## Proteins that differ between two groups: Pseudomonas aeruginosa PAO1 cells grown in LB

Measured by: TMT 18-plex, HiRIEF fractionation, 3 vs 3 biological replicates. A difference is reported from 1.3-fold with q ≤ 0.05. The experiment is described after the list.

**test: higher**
lasI (Acyl-homoserine-lactone synthase) [P33883]: 2.1-fold, 3/3 agree; PA4624 (POTRA domain-containing protein) [Q9HVG7]: 2-fold, 3/3 agree.

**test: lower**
fptA (Fe(3+)-pyochelin receptor) [P42512]: 3.3-fold, 3/3 agree; PA0549 (Uncharacterized protein) [Q9I5Y7]: 2.1-fold, 3/3 agree; PA4616 (Probable c4-dicarboxylate-binding protein) [Q9HVH5]: 2-fold, 3/3 agree; hupB (DNA-binding protein HU-beta) [P05384]: 1.7-fold, 3/3 agree; pilJ (Protein PilJ) [P42257]: 1.7-fold, 3/3 agree; ppiD (Peptidyl-prolyl cis-trans isomerase D) [Q9I2T8]: 1.6-fold, 3/3 agree; chpA (Histidine kinase) [Q9I696]: 1.5-fold, 3/3 agree; pilQ (Fimbrial assembly protein PilQ) [P34750]: 1.5-fold, 3/3 agree; PA5309 (Probable oxidoreductase) [Q9HTP5]: 1.5-fold, 3/3 agree; exsD (Transcriptional antiactivator ExsD) [Q9I321]: 1.4-fold, 3/3 agree.

The two groups: lon disruption mutant vs wild type, at 0 min after spectinomycin. Exponential-phase cultures of Pseudomonas aeruginosa PAO1 and of a lon transposon-disruption mutant were compared just before a protein synthesis block. Lon is a cytoplasmic ATP-dependent protease, and lon mutants of this species are known to be defective in swimming and twitching motility, biofilm formation and virulence. Proteins that accumulate without Lon are candidate substrates, while other changes can be indirect.

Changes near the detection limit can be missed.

Several proteins of type IV pilus twitching motility and its chemosensory control, PilJ, ChpA and PilQ, are lower in the mutant, as is the pyochelin receptor FptA. Lon itself is only modestly reduced, because the transposon disrupts the gene rather than removing all of its coding sequence. The mutant comes from a separate strain collection, so some differences may reflect strain history rather than loss of Lon.